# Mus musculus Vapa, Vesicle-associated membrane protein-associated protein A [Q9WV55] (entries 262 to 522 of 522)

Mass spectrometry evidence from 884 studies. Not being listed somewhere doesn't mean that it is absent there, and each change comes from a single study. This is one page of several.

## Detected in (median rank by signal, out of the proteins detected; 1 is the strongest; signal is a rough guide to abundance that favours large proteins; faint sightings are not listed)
• kidney tubules: #1100 of 6100 (2 studies, 1100 to 1200)
• dorsal root ganglion: #1200 of 6600 (2 studies, 630 to 1700)
• mIMCD-3 cells: #1000 of 5100 (2 studies, 870 to 1200)
• cortical GFP-negative cells: #920 of 3900 (2 studies, 900 to 950)
• hippocampal slice culture: #620 of 1800 (1 study)
• preMegE bone marrow progenitors: #960 of 4200 (1 study)
• back skin: #890 of 3600 (1 study)
• activated B cells: #1300 of 7800 (2 studies, 780 to 1800)
• sublingual gland: #920 of 3900 (1 study)
• skin: #790 of 2700 (3 studies, 670 to 960)
• NCU10K cells: #910 of 3600 (1 study)
• colon secretory progenitor cells: #510 of 1100 (1 study)
• mesangial cells: #900 of 3500 (1 study)
• thoracic aorta: #1400 of 7900 (1 study)
• triceps brachii muscle: #680 of 2000 (1 study)
• AML12 cells: #980 of 4100 (3 studies, 400 to 1000)
• alveolar macrophages: #980 of 4000 (1 study)
• lung tumor-derived cells: #660 of 1800 (1 study)
• blood myeloid cells: #1200 of 6000 (1 study)
• colon: #910 of 3300 (12 studies, middle half 860 to 1000)
• tenocytes: #1300 of 6200 (1 study)
• T-cell blasts: #1000 of 4100 (1 study)
• submandibular gland: #1000 of 3900 (1 study)
• nucleus accumbens: #710 of 1900 (3 studies, 330 to 1100)
• N9 microglia: #1300 of 6300 (1 study)
• neural progenitor cells: #1100 of 4600 (2 studies, 870 to 1400)
• colonic mucus: #640 of 1500 (1 study)
• visceral adipose tissue: #1300 of 6300 (2 studies, 540 to 2100)
• glomerulus: #1100 of 4200 (5 studies, 720 to 3000)
• activated splenocytes: #1200 of 5000 (1 study)
• γδT17 cells: #1300 of 6100 (1 study)
• podocytes: #1300 of 5500 (2 studies, 760 to 1800)
• ventral mesencephalon: #660 of 1500 (1 study)
• medial forebrain bundle: #670 of 1500 (1 study)
• caudate putamen: #680 of 1500 (1 study)
• cardiomyocytes: #780 of 1800 (3 studies, 750 to 870)
• cornea: #620 of 1100 (1 study)
• lung neutrophils: #1200 of 4000 (2 studies, 930 to 1400)
• ML-1 cells: #1600 of 7000 (1 study)
• lens fiber cells: #910 of 2300 (1 study)
• reprogrammed hepatocytes: #1200 of 3800 (1 study)
• monocytic MDSCs: #840 of 1900 (1 study)
• liver endothelial cells: #1200 of 4100 (1 study)
• pre-B cells: #1100 of 3000 (2 studies, 710 to 1400)
• cardiac endothelial cells: #960 of 2100 (1 study)
• intestinal crypts: #1300 of 3800 (2 studies, 470 to 2100)
• reticulocytes: #930 of 2000 (1 study)
• neocortex: #1500 of 5100 (1 study)
• muscle satellite cells: #1100 of 2700 (1 study)
• ileum (Mus musculus with Schistosoma mansoni): #730 of 1100 (1 study)
• iKras PDAC cells: #1600 of 5100 (1 study)
• kidney (Mus musculus with Mouse kidney parvovirus): #1000 of 2100 (1 study)
• pancreatic ductal adenocarcinoma xenograft (Homo sapiens with Mus musculus): #1200 of 2800 (1 study)
• MH22a cells: #1800 of 6300 (1 study)
• nucleus pulposus: #1500 of 4300 (1 study)
• Th2 cells: #1900 of 7200 (2 studies, 1800 to 2100)
• dentate gyrus: #1400 of 3800 (2 studies, 840 to 2000)
• activated T cells: #1100 of 2300 (1 study)
• induced regulatory T cells: #1400 of 3800 (1 study)
• kidney cortex: #980 of 1700 (2 studies, 950 to 1000)
• cortical projection neurons: #920 of 1400 (1 study)
• naive CD4+ T cells: #1500 of 3800 (3 studies, 880 to 1500)
• splenic CD4+ T cells: #1100 of 1700 (1 study)
• abscess interface (Mus musculus with Staphylococcus aureus): #1200 of 2200 (1 study)
• urine: #1200 of 2000 (1 study)
• dorsal root ganglion macrophages: #1200 of 1900 (1 study)
• fetal liver HSPCs: #1800 of 3800 (1 study)
• cerebrospinal fluid: #1400 of 2400 (2 studies, 1100 to 1800)
• kidney abscess (Mus musculus with Staphylococcus aureus): #1400 of 2100 (1 study)
• hippocampal graft (Homo sapiens with Mus musculus): #2600 of 7600 (1 study)
• saliva: #1600 of 2700 (1 study)
• tail tendon: #1500 of 2300 (1 study)
• activated CD4+ T cells: #3000 of 4600 (2 studies, 3000 to 3100)
• mammary xenograft tumor (Homo sapiens with Mus musculus): #5400 of 8100 (1 study)

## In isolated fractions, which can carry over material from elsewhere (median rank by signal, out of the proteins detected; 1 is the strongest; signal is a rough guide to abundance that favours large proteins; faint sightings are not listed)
• GT1-7 cells, light organelle pellet: #120 of 3500 (1 study)
• liver, nuclear extract: #190 of 6500 (1 study)
• brain microvessels, microvascular fragments: #220 of 9100 (1 study)
• J774 macrophages, light membranes: #130 of 3100 (1 study)
• B16-F10 cells, protein aggregates: #93 of 1400 (1 study)
• bone marrow, membranes: #250 of 8500 (1 study)
• lung, nuclear extract: #240 of 7400 (1 study)
• intestine, integral membranes: #120 of 1900 (1 study)
• gonadal white adipocytes, culture medium: #240 of 6900 (1 study)
• lung, integral membranes: #140 of 2200 (1 study)
• skeletal muscle, soluble fraction: #170 of 3100 (1 study)
• pluripotent stem cells, chromatin: #240 of 5600 (1 study)
• testis, 80S ribosomes: #120 of 1400 (1 study)
• cortical neuron neurites, neurites: #240 of 4500 (1 study)
• cerebral cortex, synaptosomes: #250 of 4800 (3 studies, 38 to 420)
• brown adipose tissue, mitochondria: #250 of 4300 (1 study)
• hippocampus, autophagic vesicles: #170 of 1800 (1 study)
• forebrain, integral membranes: #180 of 1900 (1 study)
• MIN6 cells, culture medium: #140 of 1100 (1 study)
• cortical neuron soma, soma: #330 of 5800 (1 study)
• GT1-7 cells, mitochondria: #260 of 3400 (1 study)
• skeletal muscle, integral membranes: #140 of 1100 (1 study)
• striatum, synaptosomes: #400 of 7800 (1 study)
• cerebral cortex, synaptic fraction: #180 of 1700 (1 study)
• hepatic stellate cells, membranes: #300 of 3900 (1 study)
• brain, pericentric heterochromatin: #260 of 2800 (1 study)
• hippocampus, synaptic membranes: #270 of 2900 (1 study)
• neocortex, polysomes: #220 of 2000 (1 study)
• bone marrow-derived macrophages, phagosomes: #230 of 2100 (1 study)
• spleen, integral membranes: #240 of 2200 (1 study)
• hippocampus, synaptosomes: #320 of 3900 (6 studies, 240 to 470)
• kidney, nuclear extract: #440 of 7200 (1 study)
• cerebral cortex, synaptoneurosomes: #390 of 5500 (2 studies, 270 to 510)
• urinary bladder, integral membranes: #230 of 1800 (1 study)
• cerebellum, synaptic membranes: #300 of 3000 (1 study)
• hippocampus, P2 membrane fraction: #290 of 2900 (1 study)
• brain, synaptoneurosomes: #360 of 4300 (1 study)
• brain, synaptic vesicles: #320 of 3100 (1 study)
• brain, membranes: #370 of 3900 (3 studies, 310 to 600)
• C2C12 cells, nucleus: #450 of 5800 (1 study)
• E0771 LM2 cells, plasma membrane: #350 of 3300 (1 study)
• mesothelial cells, membranes: #470 of 6000 (1 study)
• neocortex, 80S ribosomes: #290 of 2200 (1 study)
• RAW264.7 cells, phagosomes: #330 of 2800 (1 study)
• inferior colliculus, synaptosome-enriched P2 fraction: #430 of 4700 (1 study)
• primary hepatocytes, insoluble fraction: #300 of 2200 (1 study)
• prostate dorsolateral lobe, extracellular matrix: #220 of 1200 (1 study)
• prefrontal cortex, synaptic membranes: #380 of 3100 (1 study)
• embryonic fibroblasts, chromatin gradient fraction 2: #300 of 1900 (1 study)
• liver, mitochondria: #310 of 2000 (4 studies, 230 to 510)
• fibroblasts, culture medium: #300 of 1900 (2 studies, 180 to 420)
• bone marrow-derived dendritic cells, phagosomes: #330 of 2300 (1 study)
• retina outer nuclear layer, outer nuclear layer: #400 of 3200 (1 study)
• intestinal organoids, mitochondria: #370 of 2700 (1 study)
• cortical neurons, membranes: #310 of 1900 (1 study)
• brown adipocytes, mitochondria: #400 of 3200 (1 study)
• gastrocnemius muscle, soluble fraction: #470 of 4300 (1 study)
• small intestinal epithelial cells, membranes: #580 of 6400 (1 study)
• brain, synaptosomes: #320 of 1800 (1 study)
• MH-S cells, extracellular vesicles: #480 of 4300 (1 study)
• frontal cortex, synaptosomes: #410 of 3000 (1 study)
• skeletal muscle, insoluble fraction: #320 of 1800 (1 study)
• embryonic fibroblasts, membranes: #460 of 3700 (1 study)
• cerebellar neurons, axons: #270 of 1100 (1 study)
• synaptosomes: #440 of 3000 (1 study)
• cerebral cortex, cytosol: #750 of 8200 (1 study)
• striatum, synaptic membranes: #440 of 2700 (2 studies, 430 to 460)
• brain and spinal cord, myelin: #580 of 4400 (1 study)
• hippocampus, cytosol: #780 of 7800 (1 study)
• Neuro-2a cells, soluble fraction: #320 of 1300 (1 study)
• retina, membranes: #470 of 2600 (2 studies, 300 to 640)
• heart, integral membranes: #300 of 1100 (1 study)
• striatum synaptosomes, synaptosomes: #460 of 2500 (1 study)
• cerebral cortex, synaptic membranes: #320 of 1100 (1 study)
• spinal cord, insoluble fraction: #590 of 3800 (1 study)
• kidney, integral membranes: #410 of 1700 (1 study)
• cortical neurons, axons: #330 of 1100 (1 study)
• heart, membranes: #610 of 3800 (2 studies, 580 to 640)
• brain, mitochondria: #520 of 2700 (2 studies, 470 to 570)
• cortical cultures, culture medium (Mus musculus with Human alphaherpesvirus 1): #520 of 2600 (1 study)
• liver, membranes: #600 of 3500 (1 study)
• embryonic fibroblasts, chromatin gradient fraction 4: #450 of 1900 (1 study)
• retina photoreceptor segments, photoreceptor segments: #570 of 3000 (1 study)
• tail tendon, soluble fraction: #520 of 2600 (1 study)
• embryonic stem cells, cytosol: #600 of 3300 (1 study)
• liver, cytoplasm: #850 of 6600 (1 study)
• hippocampus, FACS-sorted mossy fiber synaptosomes: #520 of 2400 (1 study)
• cortical cultures, culture medium: #520 of 2500 (1 study)
• pachytene/diplotene/diakinesis spermatocytes, chromatin: #480 of 2000 (1 study)
• iKras PDAC cells, OOPS organic phase: #560 of 2800 (1 study)
• brain, myelin: #430 of 1600 (1 study)
• brain, nucleus: #600 of 3100 (1 study)
• stem cells, chromatin: #730 of 4300 (1 study)
• C2C12 cells, cytoplasm: #940 of 6900 (1 study)
• splenic dendritic cells, intracellular compartment: #430 of 1500 (1 study)
• kidney, extracted fraction: #560 of 2300 (1 study)
• adipocytes, extracellular vesicles: #490 of 1800 (1 study)
• embryonic stem cells, nucleus: #760 of 4200 (3 studies, 380 to 1200)
• embryonic stem cells, nuclear extract: #710 of 3200 (2 studies, 700 to 720)
• liver, post-nuclear supernatant: #780 of 3800 (1 study)
• heart, mitochondria: #640 of 2500 (2 studies, 410 to 860)
• 9091 pancreatic cancer cells, culture medium: #670 of 2700 (1 study)
• pancreas, soluble fraction: #820 of 4000 (1 study)
• iKras PDAC cells, RNA-bound proteins (OOPS interface): #740 of 2600 (1 study)
• brain, extracellular vesicles: #990 of 3700 (1 study)
• embryonic stem cells, mitotic chromosomes: #920 of 3100 (1 study)
• embryonic stem cells, chromatin: #990 of 3500 (3 studies, 590 to 1500)

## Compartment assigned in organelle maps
• endoplasmic reticulum: cortical neurons, primary neurons

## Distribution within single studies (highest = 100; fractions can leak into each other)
• brain 100, liver 83, kidney 54
• 4-cell embryo 100, late 2-cell embryo 98, late 1-cell embryo 89, MII oocytes 86, down to blastocyst 36
• brain pericentric heterochromatin 100, brain nucleus 34, liver pericentric heterochromatin 11, liver nucleus 4
• skeletal muscle 100, muscle-tendon junction 84, tendon 48
• brain 100, skeletal muscle 69, lung 60, stomach 45, down to heart 25
• dorsal root ganglion 100, dorsal spinal cord 86, sciatic nerve 83, paw skin 34
• fractions of neural stem cells: nucleus 100, whole 65, cytosol 21
• fractions of 4T1 cells: 2800 g pellet 100, large extracellular vesicles 81, blebbisomes 48, motile vesicles 27, down to small extracellular vesicles 26

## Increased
• splenic follicular B cells from mice, sorted and activated in culture with anti-IgM and IL-4 for 24 h | Myc knockout vs control | 1.6× (n=3)
• bone marrow-derived macrophages from C57BL/6 mice differentiated in culture with M-CSF | PGN4.9 nanoadjuvant vs no nanoadjuvant, in IL-4-polarised macrophages | 2.3× (n=3)
• EpCAM+ colonic epithelial cells sorted from distal colon of C57BL/6 mice | wild-type C. rodentium-attached cells (6 dpi) vs uninfected | 2× (n=3)
• EpCAM+ colonic epithelial cells sorted from distal colon of C57BL/6 mice | CRM12 C. rodentium-attached cells (6 dpi) vs uninfected | 2× (n=3)
• mouse embryonic fibroblasts and early iPSC colonies during reprogramming with Yamanaka factors | CYLD-deficient vs wild-type, day 3 of reprogramming | 1.6× (n=3)
• heart tissue of mice | Barth syndrome model vs wild type, both given solvent | 1.9× (n=3)
• NP-40 soluble fraction of left ventricles of 14-17 week old mice | Rbm20 R636Q knock-in vs wild type | 1.4× (n=6)
• mitochondria isolated from liver of adult C3H/HeJ mice | DEN-induced tumor vs saline-treated liver | 2× (n=8)
• mitochondria isolated from liver of adult C3H/HeJ mice | DEN-induced tumor vs nontumor tissue of DEN-treated mice | 2.1× (n=9)
• cytoplasmic fraction of livers from 3-month-old C57BL/6 mice | hepatocyte-specific Atg7 knockout vs control | 1.6×
• cultured primary mouse mast cells | IgE and IL-4 vs untreated | 1.5× (n=4)
• cultured primary mouse mast cells | IL-4 and IL-33 vs untreated | 1.7× (n=4)
• cultured primary mouse mast cells | IgE, IL-4 and IL-33 vs untreated | 1.6× (n=4)
• matrix vesicles isolated from extracellular matrix of MC3T3-E1 mouse osteoblast cultures | day 21 vs day 7 of osteogenic differentiation | 1.3× (n=3)
• mouse embryonic fibroblast (MEF) cells | osmotic stress (sucrose 450 mosm/L, 24 h) vs control medium, both mock transfected | 1.5× (n=5)
• oocytes isolated from mouse ovaries | postnatal day 5 vs day 2 | 1.6× (n=6)
• sorted male germ cells from mouse testis | zygotene vs leptotene spermatocytes | 1.5× (n=3)

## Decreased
• mouse oocytes and preimplantation embryos | 8-cell embryo vs 4-cell embryo | 1.5× (n=3)
• blastocysts from C57BL/6J female x PWK/PhJ male mice, cultured in vitro from 8-cell embryos vs full-grown oocytes of C57BL/6J female mice | blastocyst vs full-grown oocyte | 3.3× (n=2)
• membrane fraction of bone marrow cells from INR leukemic mice co-cultured with bone marrow endothelial cells | Compound 27 Elovl1 inhibitor (7 days) vs vehicle | 3× (n=3)
• cochleae of male BALB/c mice vs cochleae of adult male BALB/c mice | neonatal vs normal-hearing adult | 2.3× (n=3)
• immortalized mouse embryonic fibroblasts | Clpp knockout plus Lonp1 knockdown vs control | 1.5× (n=3)
• mouse embryonic stem cell-derived gastruloids | 96 h vs 0 h | 2× (n=3)
• mouse embryonic stem cell-derived gastruloids | 120 h vs 0 h | 2.3× (n=3)
• whole lenses of postnatal day 30 C57BL/6J mice vs whole lenses of postnatal day 1 C57BL/6J mice | postnatal day 30 vs postnatal day 1, wild type | 1.7× (n=3)
• oocyte-like cells (mini-oocytes) induced in culture from mouse embryonic stem cells vs fully grown oocytes collected from ovaries of mice | 4F mini-oocytes (day 21) vs in vivo fully grown oocytes | 4.1× (n=3)
• oocyte-like cells (mini-oocytes) induced in culture from mouse embryonic stem cells vs fully grown oocytes collected from ovaries of mice | 8F mini-oocytes (day 21) vs in vivo fully grown oocytes | 2.7× (n=3)
• phagosomes isolated from RAW264.7 mouse macrophages | IFN-γ activation vs resting | 1.6× (n=3)

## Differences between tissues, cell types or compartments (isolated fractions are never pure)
• extracellular vesicles from mouse 4T1 breast cancer cells | MoVes vs large EVs | 3.4× lower (n=3)
• Mus musculus | brain capillary fraction vs whole brain lysate | 1.5× lower (n=4)
• Mus musculus | heart vs skeletal muscle | 1.6× higher (n=4)
• Mus musculus | kidney vs brain | 1.9× lower (n=2)
• Mus musculus | kidney vs brain | 1.6× lower (n=2)
• Mus musculus nuclear extract | kidney vs liver, ZT4 | 2.6× lower (n=3)
• Mus musculus nuclear extract | kidney vs liver, ZT7 | 1.8× lower (n=3)
• Mus musculus nuclear extract | kidney vs liver, ZT10 | 2.6× lower (n=3)
• hepatocytes sorted by CD73 and E-cadherin from mouse liver | lobule layer 8 vs lobule layer 1 | 1.7× lower (n=5)
• mouse neural stem cells | nucleus vs cytosol | 4.3× higher (n=4)
• Mus musculus | epithelial cell-enriched fraction vs whole jejunum tissue | 1.7× higher (n=9)
• Mus musculus T-cell blasts | TIS vs parental cell lysate | 5.1× lower (n=3)
• Mus musculus T-cell blasts | exosomes vs parental cell lysate | 2.5× lower (n=3)
• soleus muscle of mice, dissected into parts | tendon vs central muscle | 2× lower (n=4)
• soleus muscle of mice, dissected into parts | tendon vs muscle-tendon junction | 1.9× lower (n=4)

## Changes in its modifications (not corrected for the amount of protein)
• S124 phosphorylation (Q9WV55): ULK1/ULK2 double knockout mouse embryonic fibroblasts | human ULK1 re-expression vs vector control, both starved in HBSS | 19× higher (n=5)
• S153 phosphorylation (Q9WV55): ULK1/ULK2 double knockout mouse embryonic fibroblasts | human ULK1 re-expression vs vector control, both starved in HBSS | 53× higher (n=5)
• S153 phosphorylation (Q9WV55): mouse embryonic fibroblast lysate immobilized on beads, on-bead in vitro kinase assay | wild-type ULK1 vs kinase-dead ULK1 | 7.7× higher (n=3)
• S153 phosphorylation (Q9WV55): cultured hippocampal neurons from mouse embryos (DIV21) | high KCl (56 mM, 5 min) vs low KCl (5.6 mM, 5 min) | 1.7× higher (n=4)
• S164 phosphorylation (Q9WV55): mouse Ba/F3 pro-B cells expressing JAK2 | EPO vs untreated, wild-type JAK2 | 2.7× higher (n=4)
• S164 phosphorylation (Q9WV55): mouse Ba/F3 pro-B cells expressing JAK2 V617F | Ybx1 shRNA knockdown vs non-targeting shRNA | 1.7× lower (n=4)
• S164 phosphorylation (Q9WV55): ULK1/ULK2 double knockout mouse embryonic fibroblasts | human ULK1 re-expression vs vector control, both starved in HBSS | 6.7× higher (n=5)
• S164 phosphorylation (Q9WV55): liver of mice | long-acting glucagon analogue vs vehicle, chow diet | 2× higher (n=4)
• S164 phosphorylation (Q9WV55): quiescent primary lung fibroblasts from mice, grown to confluence in culture | 32 °C vs 37 °C, both in 350 mOsm/l medium | 1.5× lower (n=2)
• S166 phosphorylation (Q9WV55): mouse 3T3-L1 adipocytes differentiated in culture | dexamethasone vs untreated, both insulin-stimulated | 2.9× higher (n=4)
• S166 phosphorylation (Q9WV55): mouse 3T3-L1 adipocytes differentiated in culture | antimycin A vs untreated, both insulin-stimulated | 3.5× higher (n=4)
• S166 phosphorylation (Q9WV55): mouse 3T3-L1 adipocytes differentiated in culture | dexamethasone vs untreated, both unstimulated | 2× higher (n=4)
• S166 phosphorylation (Q9WV55): mouse 3T3-L1 adipocytes differentiated in culture | antimycin A vs untreated, both unstimulated | 3.2× higher (n=4)
• S166 phosphorylation (Q9WV55): mouse Ba/F3 pro-B cells expressing JAK2 | EPO vs untreated, wild-type JAK2 | 4.3× higher (n=4)
• S166 phosphorylation (Q9WV55): mouse Ba/F3 pro-B cells expressing JAK2 | ruxolitinib and EPO vs EPO alone, wild-type JAK2 | 9.3× lower (n=4)
• S166 phosphorylation (Q9WV55): ULK1/ULK2 double knockout mouse embryonic fibroblasts | human ULK1 re-expression vs vector control, both starved in HBSS | 15× higher (n=5)
• S190 phosphorylation (Q9WV55): ULK1/ULK2 double knockout mouse embryonic fibroblasts | human ULK1 re-expression vs vector control, both starved in HBSS | 12× higher (n=5)
• S214 phosphorylation (Q9WV55): mouse 3T3-L1 adipocytes differentiated in culture | dexamethasone vs untreated, both insulin-stimulated | 3.5× higher (n=4)
• S214 phosphorylation (Q9WV55): mouse 3T3-L1 adipocytes differentiated in culture | dexamethasone vs untreated, both unstimulated | 2.9× higher (n=4)
• S214 phosphorylation (Q9WV55): mouse 3T3-L1 adipocytes differentiated in culture | TNF vs untreated, both unstimulated | 1.8× higher (n=4)
• S214 phosphorylation (Q9WV55): mouse 3T3-L1 adipocytes differentiated in culture | antimycin A vs untreated, both unstimulated | 2.4× higher (n=4)
• S214 phosphorylation (Q9WV55): liver of mice | long-acting glucagon analogue vs vehicle, chow diet | 3.7× higher (n=4)
• S214 phosphorylation (Q9WV55): quiescent primary lung fibroblasts from mice, grown to confluence in culture | 450 mOsm/l medium vs 350 mOsm/l control, both at 37 °C | 1.4× higher (n=2)
• S3 phosphorylation (Q9WV55): ULK1/ULK2 double knockout mouse embryonic fibroblasts | human ULK1 re-expression vs vector control, both starved in HBSS | 2.7× higher (n=5)
• S5 phosphorylation (Q9WV55): ULK1/ULK2 double knockout mouse embryonic fibroblasts | human ULK1 re-expression vs vector control, both starved in HBSS | 19× higher (n=5)
• T170 phosphorylation (Q9WV55): mouse Ba/F3 pro-B cells expressing JAK2 | ruxolitinib and EPO vs EPO alone, wild-type JAK2 | quantified only in WT EPO (n=4)
• T172 phosphorylation (Q9WV55): mouse 3T3-L1 adipocytes differentiated in culture | dexamethasone vs untreated, both insulin-stimulated | 3.2× higher (n=4)
• T215 phosphorylation (Q9WV55): ULK1/ULK2 double knockout mouse embryonic fibroblasts | human ULK1 re-expression vs vector control, both starved in HBSS | 11× higher (n=5)